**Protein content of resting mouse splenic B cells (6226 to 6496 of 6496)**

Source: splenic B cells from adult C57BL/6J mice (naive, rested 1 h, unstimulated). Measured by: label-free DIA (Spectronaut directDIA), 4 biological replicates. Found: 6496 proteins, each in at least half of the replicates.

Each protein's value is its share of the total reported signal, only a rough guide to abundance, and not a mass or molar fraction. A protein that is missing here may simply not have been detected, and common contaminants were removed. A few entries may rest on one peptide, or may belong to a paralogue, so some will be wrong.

6226. Slc25a30 Kidney mitochondrial carrier protein 1: 0.84 ppm, found in 2 of 4
6227. Svbp Small vasohibin-binding protein: 0.83 ppm
6228. Mul1 Mitochondrial ubiquitin ligase activator of NFKB 1: 0.82 ppm, found in 2 of 4
6229. Mettl4 N(6)-adenine-specific methyltransferase METTL4: 0.82 ppm, found in 2 of 4
6230. Sik2 Serine/threonine-protein kinase SIK2: 0.82 ppm, found in 3 of 4
6231. Pign GPI ethanolamine phosphate transferase 1: 0.81 ppm, found in 2 of 4
6232. Tatdn2 B7TatD DNase domain containing 2: 0.81 ppm, found in 2 of 4
6233. Ndufaf6 NADH dehydrogenase (ubiquinone) complex I, assembly factor 6: 0.81 ppm, found in 2 of 4
6234. Sf3b5 Splicing factor 3B subunit 5: 0.81 ppm, found in 3 of 4
6235. Lin54 Protein lin-54 homolog: 0.8 ppm, found in 2 of 4
6236. Hmg20b SWI/SNF-related matrix-associated actin-dependent regulator of chromatin subfamily E member 1-related: 0.8 ppm, found in 2 of 4
6237. Gimap3 GTPase IMAP family member 3: 0.8 ppm, found in 2 of 4
6238. Mindy3 Ubiquitin carboxyl-terminal hydrolase MINDY-3: 0.8 ppm, found in 2 of 4
6239. Nme4 Nucleoside diphosphate kinase, mitochondrial: 0.79 ppm, found in 3 of 4
6240. Mblac2 Acyl-coenzyme A thioesterase MBLAC2: 0.79 ppm, found in 3 of 4
6241. Dcaf4 A0A1Y7DDB1 and CUL4 associated factor 4: 0.79 ppm, found in 2 of 4
6242. St6galnac4 Alpha-N-acetyl-neuraminyl-2,3-beta-galactosyl-1,3-N-acetyl-galactosaminide alpha-2,6-sialyltransferase: 0.79 ppm, found in 3 of 4
6243. Srr Serine racemase: 0.79 ppm, found in 3 of 4
6244. Hint2 Adenosine 5'-monophosphoramidase HINT2: 0.78 ppm, found in 3 of 4
6245. Entpd1 Ectonucleoside triphosphate diphosphohydrolase 1: 0.78 ppm, found in 2 of 4
6246. Ca13 Carbonic anhydrase 13: 0.77 ppm, found in 2 of 4
6247. Pnkd Probable thioesterase PNKD: 0.77 ppm, found in 2 of 4
6248. Fbln1 Fibulin-1: 0.77 ppm, found in 2 of 4
6249. Cpa4 Carboxypeptidase A4: 0.76 ppm, found in 2 of 4
6250. Tmem147 BOS complex subunit TMEM147: 0.75 ppm, found in 2 of 4
6251. Mterf4 Transcription termination factor 4, mitochondrial: 0.75 ppm, found in 2 of 4
6252. Snrnp35 U11/U12 small nuclear ribonucleoprotein 35 kDa protein: 0.74 ppm, found in 3 of 4
6253. Scml4 Sex comb on midleg-like protein 4: 0.74 ppm, found in 2 of 4
6254. Bcl11b B-cell lymphoma/leukemia 11B: 0.73 ppm
6255. Ddhd2 Triacylglycerol hydrolase DDHD2: 0.73 ppm, found in 2 of 4
6256. Glce D-glucuronyl C5-epimerase: 0.73 ppm, found in 2 of 4
6257. Lgals3bp Galectin-3-binding protein: 0.73 ppm, found in 3 of 4
6258. Trim7 E3 ubiquitin-protein ligase TRIM7: 0.73 ppm, found in 2 of 4
6259. Thap4 Peroxynitrite isomerase THAP4: 0.72 ppm, found in 2 of 4
6260. Ctnna1 Catenin alpha-1: 0.72 ppm, found in 2 of 4
6261. G0s2 G0/G1 switch protein 2: 0.72 ppm, found in 3 of 4
6262. Stxbp1 Syntaxin-binding protein 1: 0.71 ppm, found in 2 of 4
6263. Zeb2 Zinc finger E-box-binding homeobox 2: 0.71 ppm, found in 2 of 4
6264. Dpcd Protein DPCD: 0.71 ppm, found in 2 of 4
6265. Znf385a Zinc finger protein 385A: 0.71 ppm, found in 2 of 4
6266. Arl2bp ADP-ribosylation factor-like protein 2-binding protein: 0.71 ppm, found in 3 of 4
6267. Dnajb2 DnaJ homolog subfamily B member 2: 0.71 ppm, found in 2 of 4
6268. Gabarap Gamma-aminobutyric acid receptor-associated protein: 0.7 ppm, found in 2 of 4
6269. Tsr3 18S rRNA aminocarboxypropyltransferase: 0.7 ppm, found in 2 of 4
6270. Fkrp Ribitol 5-phosphate transferase FKRP: 0.7 ppm
6271. Mpp7 MAGUK p55 subfamily member 7: 0.7 ppm, found in 2 of 4
6272. Adam9 Disintegrin and metalloproteinase domain-containing protein 9: 0.69 ppm, found in 2 of 4
6273. P01634 Ig kappa chain V-V region MOPC 21: 0.69 ppm, found in 2 of 4
6274. Mynn Myoneurin: 0.69 ppm
6275. Dock5 Dedicator of cytokinesis protein 5: 0.69 ppm, found in 2 of 4
6276. Zbtb18 Zinc finger and BTB domain-containing protein 18: 0.68 ppm, found in 2 of 4
6277. Ppp1r16b Protein phosphatase 1 regulatory inhibitor subunit 16B: 0.68 ppm, found in 2 of 4
6278. Fam204a Protein FAM204A: 0.68 ppm, found in 3 of 4
6279. Cpa3 Mast cell carboxypeptidase A: 0.68 ppm, found in 2 of 4
6280. Cd5 T-cell surface glycoprotein CD5: 0.67 ppm, found in 2 of 4
6281. Chchd4 Mitochondrial intermembrane space import and assembly protein 40: 0.66 ppm, found in 2 of 4
6282. Clcn4 H(+)/Cl(-) exchange transporter 4: 0.66 ppm, found in 3 of 4
6283. Slc38a9 Neutral amino acid transporter 9: 0.66 ppm, found in 3 of 4
6284. Ankrd13c Ankyrin repeat domain-containing protein 13C: 0.65 ppm, found in 3 of 4
6285. Ahnak2 A0A7N9AHNAK nucleoprotein 2: 0.65 ppm, found in 3 of 4
6286. Ing4 Inhibitor of growth protein 4: 0.65 ppm
6287. Eef2k Eukaryotic elongation factor 2 kinase: 0.65 ppm, found in 2 of 4
6288. Zbtb21 E9Q3Zinc finger and BTB domain containing 21: 0.65 ppm, found in 2 of 4
6289. Nme6 Nucleoside diphosphate kinase 6: 0.65 ppm, found in 2 of 4
6290. Map3k11 Mitogen-activated protein kinase kinase kinase 11: 0.64 ppm, found in 2 of 4
6291. Prr5 Proline-rich protein 5: 0.64 ppm, found in 3 of 4
6292. Taf1d TATA box-binding protein-associated factor RNA polymerase I subunit D: 0.63 ppm, found in 2 of 4
6293. Art2a T-cell ecto-ADP-ribosyltransferase 1: 0.63 ppm, found in 2 of 4
6294. Mterf3 Transcription termination factor 3, mitochondrial: 0.63 ppm, found in 2 of 4
6295. Traf6 TNF receptor-associated factor 6: 0.63 ppm, found in 2 of 4
6296. Zbtb44 Zinc finger and BTB domain-containing protein 44: 0.63 ppm, found in 3 of 4
6297. Cep83 Centrosomal protein of 83 kDa: 0.62 ppm, found in 2 of 4
6298. Mier3 Mesoderm induction early response protein 3: 0.61 ppm, found in 2 of 4
6299. Sumf1 Formylglycine-generating enzyme: 0.6 ppm, found in 2 of 4
6300. Hspa12a Heat shock 70 kDa protein 12A: 0.6 ppm, found in 2 of 4
6301. Tipin TIMELESS-interacting protein: 0.6 ppm, found in 2 of 4
6302. Nsun7 Putative methyltransferase NSUN7: 0.6 ppm, found in 2 of 4
6303. Mfsd6 Major facilitator superfamily domain-containing protein 6: 0.59 ppm, found in 3 of 4
6304. Strada STE20-related kinase adapter protein alpha: 0.58 ppm, found in 2 of 4
6305. Ubqln4 Ubiquilin-4: 0.58 ppm, found in 2 of 4
6306. Phldb3 E9Pleckstrin homology like domain, family B, member 3: 0.58 ppm, found in 2 of 4
6307. Pcnx3 Pecanex-like protein 3: 0.58 ppm, found in 2 of 4
6308. Tmem62 Transmembrane protein 62: 0.58 ppm, found in 3 of 4
6309. Asb3 Ankyrin repeat and SOCS box protein 3: 0.58 ppm, found in 2 of 4
6310. Cd83 CD83 antigen: 0.58 ppm, found in 3 of 4
6311. Rsrp1 Arginine/serine-rich protein 1: 0.58 ppm, found in 3 of 4
6312. Mtmr10 Myotubularin-related protein 10: 0.58 ppm, found in 3 of 4
6313. P01786 Ig heavy chain V region MOPC 47A: 0.57 ppm, found in 2 of 4
6314. Appl2 DCC-interacting protein 13-beta: 0.57 ppm, found in 2 of 4
6315. Polk DNA polymerase kappa: 0.57 ppm, found in 3 of 4
6316. Rcbtb1 RCC1 and BTB domain-containing protein 1: 0.56 ppm, found in 2 of 4
6317. Sipa1l1 Signal-induced proliferation-associated 1-like protein 1: 0.55 ppm, found in 2 of 4
6318. Cdh17 Cadherin-17: 0.55 ppm, found in 2 of 4
6319. Pirb Paired immunoglobulin-like receptor B: 0.55 ppm, found in 2 of 4
6320. Erich1 E9Glutamate rich 1: 0.55 ppm, found in 2 of 4
6321. Deaf1 Deformed epidermal autoregulatory factor 1 homolog: 0.54 ppm, found in 3 of 4
6322. Rfx7 DNA-binding protein RFX7: 0.54 ppm, found in 2 of 4
6323. P18524 Ig heavy chain V region RF: 0.53 ppm, found in 2 of 4
6324. Slc35b3 Adenosine 3'-phospho 5'-phosphosulfate transporter 2: 0.53 ppm, found in 2 of 4
6325. Gcsh Glycine cleavage system H protein, mitochondrial: 0.53 ppm, found in 2 of 4
6326. Pex13 Peroxisomal membrane protein PEX13: 0.53 ppm, found in 2 of 4
6327. Lin37 Protein lin-37 homolog: 0.53 ppm, found in 2 of 4
6328. Vps13d B1Vacuolar protein sorting 13D: 0.53 ppm, found in 2 of 4
6329. Zfpm1 Zinc finger protein ZFPM1: 0.52 ppm, found in 2 of 4
6330. Naa20 N-alpha-acetyltransferase 20: 0.52 ppm, found in 2 of 4
6331. Aff1 AF4/FMR2 family member 1: 0.52 ppm, found in 2 of 4
6332. Med22 Mediator of RNA polymerase II transcription subunit 22: 0.52 ppm, found in 2 of 4
6333. Tbxa2r Thromboxane A2 receptor: 0.51 ppm, found in 3 of 4
6334. Samtor S-adenosylmethionine sensor upstream of mTORC1: 0.51 ppm, found in 2 of 4
6335. Asns Asparagine synthetase [glutamine-hydrolyzing]: 0.5 ppm, found in 2 of 4
6336. Maml2 F6Mastermind like transcriptional coactivator 2: 0.5 ppm, found in 3 of 4
6337. Chfr E3 ubiquitin-protein ligase CHFR: 0.5 ppm, found in 2 of 4
6338. Cyp2c23 Cytochrome P450 2C44: 0.48 ppm, found in 2 of 4
6339. Lrrc20 Leucine-rich repeat-containing protein 20: 0.48 ppm, found in 2 of 4
6340. Slc41a3 Solute carrier family 41 member 3: 0.48 ppm
6341. Atf6b Cyclic AMP-dependent transcription factor ATF-6 beta: 0.48 ppm, found in 2 of 4
6342. Zfyve16 Zinc finger FYVE domain-containing protein 16: 0.48 ppm, found in 2 of 4
6343. Pop7 Ribonuclease P protein subunit p20: 0.47 ppm, found in 2 of 4
6344. Hsh2d Hematopoietic SH2 domain-containing protein: 0.47 ppm, found in 2 of 4
6345. Rnf138 E3 ubiquitin-protein ligase RNF138: 0.47 ppm, found in 2 of 4
6346. Mapkbp1 Mitogen-activated protein kinase-binding protein 1: 0.47 ppm, found in 3 of 4
6347. Tgif1 Homeobox protein TGIF1: 0.46 ppm, found in 2 of 4
6348. Rab3ip Rab-3A-interacting protein: 0.46 ppm, found in 2 of 4
6349. Lsm5 U6 snRNA-associated Sm-like protein LSm5: 0.46 ppm, found in 3 of 4
6350. Polr2i DNA-directed RNA polymerase II subunit RPB9: 0.46 ppm, found in 2 of 4
6351. Rab11a Ras-related protein Rab-11A: 0.46 ppm, found in 2 of 4
6352. Psenen Gamma-secretase subunit PEN-2: 0.46 ppm, found in 2 of 4
6353. Znf513 Zinc finger protein 513: 0.46 ppm, found in 3 of 4
6354. Ptpn22 Tyrosine-protein phosphatase non-receptor type 22: 0.46 ppm, found in 2 of 4
6355. Taf4b Transcription initiation factor TFIID subunit 4B: 0.46 ppm, found in 2 of 4
6356. Ngrn Neugrin: 0.46 ppm, found in 2 of 4
6357. Arsb Arylsulfatase B: 0.45 ppm, found in 2 of 4
6358. Ccdc91 Coiled-coil domain-containing protein 91: 0.45 ppm, found in 3 of 4
6359. B4galt7 Beta-1,4-galactosyltransferase 7: 0.45 ppm, found in 2 of 4
6360. Tmem50a Transmembrane protein 50A: 0.45 ppm
6361. Med18 Mediator of RNA polymerase II transcription subunit 18: 0.45 ppm, found in 2 of 4
6362. Nufip1 FMR1-interacting protein NUFIP1: 0.44 ppm, found in 2 of 4
6363. Ift20 Intraflagellar transport protein 20 homolog: 0.44 ppm, found in 2 of 4
6364. Herc1 E9HECT and RLD domain containing E3 ubiquitin protein ligase family member 1: 0.44 ppm, found in 2 of 4
6365. Nf1 Neurofibromin: 0.44 ppm, found in 2 of 4
6366. L1cam Neural cell adhesion molecule L1: 0.43 ppm, found in 2 of 4
6367. Cnnm4 Metal transporter CNNM4: 0.43 ppm, found in 2 of 4
6368. Kif14 Kinesin-like protein KIF14: 0.43 ppm, found in 2 of 4
6369. Orc6 Origin recognition complex subunit 6: 0.43 ppm, found in 2 of 4
6370. Hdhd3 Haloacid dehalogenase-like hydrolase domain-containing protein 3: 0.43 ppm, found in 3 of 4
6371. Slc10a7 Sodium/bile acid cotransporter 7: 0.42 ppm, found in 2 of 4
6372. Ikbke Inhibitor of nuclear factor kappa-B kinase subunit epsilon: 0.42 ppm, found in 2 of 4
6373. Pias3 E3 SUMO-protein ligase PIAS3: 0.42 ppm, found in 2 of 4
6374. Uevld Ubiquitin-conjugating enzyme E2 variant 3: 0.42 ppm, found in 2 of 4
6375. Kcmf1 E3 ubiquitin-protein ligase KCMF1: 0.42 ppm, found in 3 of 4
6376. Irs2 Insulin receptor substrate 2: 0.42 ppm, found in 2 of 4
6377. Vps37c Vacuolar protein sorting-associated protein 37C: 0.41 ppm, found in 2 of 4
6378. Acyp2 Acylphosphatase-2: 0.41 ppm, found in 3 of 4
6379. Uqcc5 Ubiquinol-cytochrome c reductase complex assembly factor 5: 0.41 ppm, found in 2 of 4
6380. Itgb3bp Centromere protein R: 0.41 ppm, found in 2 of 4
6381. Cramp1 Protein cramped-like: 0.41 ppm, found in 2 of 4
6382. Usp33 Ubiquitin carboxyl-terminal hydrolase 33: 0.41 ppm, found in 2 of 4
6383. Fam151b Protein FAM151B: 0.41 ppm, found in 2 of 4
6384. Vhl von Hippel-Lindau disease tumor suppressor: 0.41 ppm, found in 3 of 4
6385. Acot11 Acyl-coenzyme A thioesterase 11: 0.4 ppm, found in 3 of 4
6386. Capn15 Calpain-15: 0.4 ppm, found in 2 of 4
6387. Incenp Inner centromere protein: 0.4 ppm, found in 2 of 4
6388. Dot1l H9Histone-lysine N-methyltransferase, H3 lysine-79 specific: 0.4 ppm, found in 2 of 4
6389. Orai1 Calcium release-activated calcium channel protein 1: 0.39 ppm, found in 2 of 4
6390. Zfp36l2 mRNA decay activator protein ZFP36L2: 0.39 ppm, found in 2 of 4
6391. Commd3 COMM domain-containing protein 3: 0.39 ppm, found in 2 of 4
6392. Gng2 Guanine nucleotide-binding protein G(I)/G(S)/G(O) subunit gamma-2: 0.38 ppm, found in 2 of 4
6393. Leprotl1 Leptin receptor overlapping transcript-like 1: 0.38 ppm, found in 2 of 4
6394. Fignl1 Fidgetin-like protein 1: 0.38 ppm, found in 2 of 4
6395. Cox18 Cytochrome c oxidase assembly protein COX18, mitochondrial: 0.38 ppm, found in 2 of 4
6396. Gnptg N-acetylglucosamine-1-phosphotransferase subunit gamma: 0.37 ppm, found in 2 of 4
6397. Smad1 Mothers against decapentaplegic homolog 1: 0.37 ppm, found in 3 of 4
6398. Fam117b Protein FAM117B: 0.37 ppm, found in 2 of 4
6399. Slc39a11 Zinc transporter ZIP11: 0.37 ppm, found in 2 of 4
6400. Lysmd3 LysM and putative peptidoglycan-binding domain-containing protein 3: 0.37 ppm, found in 2 of 4
6401. Tnrc6a Trinucleotide repeat-containing gene 6A protein: 0.36 ppm, found in 2 of 4
6402. Csrp2 Cysteine and glycine-rich protein 2: 0.36 ppm, found in 2 of 4
6403. Rab28 Ras-related protein Rab-28: 0.36 ppm, found in 2 of 4
6404. Mtnap1 Mitochondrial nucleoid-associated protein 1: 0.36 ppm, found in 2 of 4
6405. Cebpg CCAAT/enhancer-binding protein gamma: 0.36 ppm, found in 2 of 4
6406. Polh DNA polymerase eta: 0.35 ppm, found in 2 of 4
6407. Uxt Protein UXT: 0.35 ppm, found in 2 of 4
6408. Tpst2 Protein-tyrosine sulfotransferase 2: 0.35 ppm, found in 2 of 4
6409. Znf32 Zinc finger protein 32: 0.35 ppm, found in 2 of 4
6410. Faap100 Fanconi anemia core complex-associated protein 100: 0.35 ppm, found in 2 of 4
6411. Cenpn Centromere protein N: 0.35 ppm, found in 2 of 4
6412. Rtel1 Regulator of telomere elongation helicase 1: 0.34 ppm, found in 2 of 4
6413. Hmox1 Heme oxygenase 1: 0.34 ppm, found in 2 of 4
6414. Hemk2 Methyltransferase HEMK2: 0.34 ppm, found in 2 of 4
6415. Fzr1 Fizzy-related protein homolog: 0.34 ppm, found in 2 of 4
6416. Nr1h2 Oxysterols receptor LXR-beta: 0.34 ppm, found in 2 of 4
6417. Q99KU6 Bombesin receptor-activated protein C6orf89 homolog: 0.34 ppm, found in 3 of 4
6418. Fbxl3 F-box/LRR-repeat protein 3: 0.34 ppm, found in 2 of 4
6419. Dnmbp Dynamin-binding protein: 0.33 ppm, found in 2 of 4
6420. N4bp3 NEDD4-binding protein 3: 0.32 ppm, found in 2 of 4
6421. C2cd3 C2 domain-containing protein 3: 0.32 ppm, found in 2 of 4
6422. Cyp4v2 Cytochrome P450 4V2: 0.32 ppm, found in 2 of 4
6423. Msantd4 Myb/SANT-like DNA-binding domain-containing protein 4: 0.31 ppm, found in 2 of 4
6424. Neurl3 E3 ubiquitin-protein ligase NEURL3: 0.31 ppm, found in 2 of 4
6425. Sufu Suppressor of fused homolog: 0.31 ppm, found in 2 of 4
6426. Rundc1 RUN domain-containing protein 1: 0.31 ppm, found in 2 of 4
6427. Q0VG49 Uncharacterized protein C15orf61 homolog: 0.31 ppm, found in 2 of 4
6428. Clu Clusterin: 0.3 ppm, found in 2 of 4
6429. Rnf8 E3 ubiquitin-protein ligase RNF8: 0.3 ppm, found in 2 of 4
6430. Mms22l Protein MMS22-like: 0.3 ppm, found in 2 of 4
6431. Serac1 Protein SERAC1: 0.3 ppm, found in 2 of 4
6432. Tacc3 Transforming acidic coiled-coil-containing protein 3: 0.29 ppm, found in 2 of 4
6433. N4bp2l1 NEDD4-binding protein 2-like 1: 0.29 ppm, found in 2 of 4
6434. Ercc5 DNA excision repair protein ERCC-5: 0.29 ppm, found in 2 of 4
6435. Hs2st1 Heparan sulfate 2-O-sulfotransferase 1: 0.28 ppm, found in 2 of 4
6436. Lats1 Serine/threonine-protein kinase LATS1: 0.28 ppm, found in 2 of 4
6437. Pgpep1 Pyroglutamyl-peptidase 1: 0.28 ppm, found in 2 of 4
6438. Aggf1 Angiogenic factor with G patch and FHA domains 1: 0.27 ppm, found in 2 of 4
6439. Gstcd Glutathione S-transferase C-terminal domain-containing protein: 0.27 ppm, found in 2 of 4
6440. Tbc1d7 TBC1 domain family member 7: 0.27 ppm, found in 2 of 4
6441. Atp13a3 Polyamine-transporting ATPase 13A3: 0.27 ppm, found in 2 of 4
6442. E2f3 Transcription factor E2F3: 0.26 ppm, found in 2 of 4
6443. Srgn Serglycin: 0.26 ppm, found in 2 of 4
6444. Kif11 Kinesin-like protein KIF11: 0.26 ppm, found in 2 of 4
6445. P01636 Ig kappa chain V-V region MOPC 149: 0.26 ppm, found in 2 of 4
6446. Naa38 N-alpha-acetyltransferase 38, NatC auxiliary subunit: 0.26 ppm, found in 2 of 4
6447. Nudt19 Acyl-coenzyme A diphosphatase NUDT19: 0.25 ppm, found in 3 of 4
6448. Ldb1 LIM domain-binding protein 1: 0.25 ppm, found in 2 of 4
6449. Casd1 N-acetylneuraminate (7)9-O-acetyltransferase: 0.25 ppm, found in 2 of 4
6450. Cep85 Centrosomal protein of 85 kDa: 0.25 ppm, found in 2 of 4
6451. Vcpkmt Protein N-lysine methyltransferase METTL21D: 0.25 ppm, found in 2 of 4
6452. Dmac2 Distal membrane-arm assembly complex protein 2: 0.25 ppm, found in 2 of 4
6453. Kmt5a N-lysine methyltransferase KMT5A: 0.24 ppm, found in 2 of 4
6454. Mtatp8 ATP synthase F(0) complex subunit 8: 0.24 ppm, found in 2 of 4
6455. Rnf111 E3 ubiquitin-protein ligase Arkadia: 0.24 ppm, found in 2 of 4
6456. Cox11 Cytochrome c oxidase assembly protein COX11, mitochondrial: 0.24 ppm, found in 2 of 4
6457. Nprl2 GATOR1 complex protein NPRL2: 0.24 ppm, found in 3 of 4
6458. Ppp1r37 Protein phosphatase 1 regulatory subunit 37: 0.23 ppm, found in 2 of 4
6459. Wdr47 WD repeat-containing protein 47: 0.23 ppm, found in 2 of 4
6460. Slc37a2 Glucose-6-phosphate exchanger SLC37A2: 0.22 ppm, found in 2 of 4
6461. Mterf1b/Mterf1a Transcription termination factor 1b, mitochondrial: 0.21 ppm, found in 2 of 4
6462. Lysmd1 LysM and putative peptidoglycan-binding domain-containing protein 1: 0.21 ppm, found in 2 of 4
6463. Tef Thyrotroph embryonic factor: 0.2 ppm, found in 2 of 4
6464. Traf3 TNF receptor-associated factor 3: 0.2 ppm, found in 2 of 4
6465. Atxn7l3 Ataxin-7-like protein 3: 0.2 ppm, found in 2 of 4
6466. Rnaset2a/Rnaset2b Ribonuclease T2-A: 0.2 ppm, found in 2 of 4
6467. Extl2 Exostosin-like 2: 0.2 ppm, found in 2 of 4
6468. Klhl42 Kelch-like protein 42: 0.19 ppm, found in 2 of 4
6469. Mpeg1 Macrophage-expressed gene 1 protein: 0.18 ppm, found in 2 of 4
6470. Ankrd40 Ankyrin repeat domain-containing protein 40: 0.17 ppm, found in 2 of 4
6471. R3hdm4 R3H domain-containing protein 4: 0.17 ppm, found in 2 of 4
6472. Dhdds Dehydrodolichyl diphosphate synthase complex subunit Dhdds: 0.16 ppm, found in 2 of 4
6473. Pigg D3Z3GPI ethanolamine phosphate transferase 2: 0.15 ppm, found in 2 of 4
6474. Tmem35b Transmembrane protein 35B: 0.15 ppm, found in 2 of 4
6475. Nqo1 NAD(P)H dehydrogenase [quinone] 1: 0.15 ppm, found in 2 of 4
6476. Rad51c DNA repair protein RAD51 homolog 3: 0.15 ppm, found in 2 of 4
6477. Phka1 Phosphorylase b kinase regulatory subunit alpha, skeletal muscle isoform: 0.15 ppm, found in 2 of 4
6478. Lat2 Linker for activation of T-cells family member 2: 0.13 ppm, found in 2 of 4
6479. Mfsd14a Hippocampus abundant transcript 1 protein: 0.13 ppm, found in 2 of 4
6480. Znf319 Zinc finger protein 319: 0.12 ppm, found in 2 of 4
6481. Rab3a Ras-related protein Rab-3A: 0.12 ppm, found in 2 of 4
6482. Ttc19 Tetratricopeptide repeat protein 19, mitochondrial: 0.11 ppm, found in 2 of 4
6483. Fam219b Protein FAM219B: 0.099 ppm, found in 2 of 4
6484. Cib1 Calcium and integrin-binding protein 1: 0.094 ppm, found in 2 of 4
6485. Slc2a6 Solute carrier family 2, facilitated glucose transporter member 6: 0.09 ppm, found in 2 of 4
6486. Ormdl3 ORM1-like protein 3: 0.085 ppm, found in 2 of 4
6487. Entpd7 Ectonucleoside triphosphate diphosphohydrolase 7: 0.083 ppm, found in 2 of 4
6488. Pank1 Pantothenate kinase 1: 0.08 ppm, found in 2 of 4
6489. Trmt112 Multifunctional methyltransferase subunit TRM112-like protein: 0.067 ppm, found in 2 of 4
6490. Maml1 Mastermind-like protein 1: 0.065 ppm, found in 2 of 4
6491. Tep1 Telomerase protein component 1: 0.064 ppm, found in 2 of 4
6492. Smpd3 Sphingomyelin phosphodiesterase 3: 0.062 ppm, found in 2 of 4
6493. Gipc3 PDZ domain-containing protein GIPC3: 0.057 ppm, found in 2 of 4
6494. Asph Aspartyl/asparaginyl beta-hydroxylase: 0.053 ppm, found in 2 of 4
6495. Hook2 Protein Hook homolog 2: 0.042 ppm, found in 2 of 4
6496. Hmgxb3 G3X9HMG box domain containing 3: 0.032 ppm, found in 2 of 4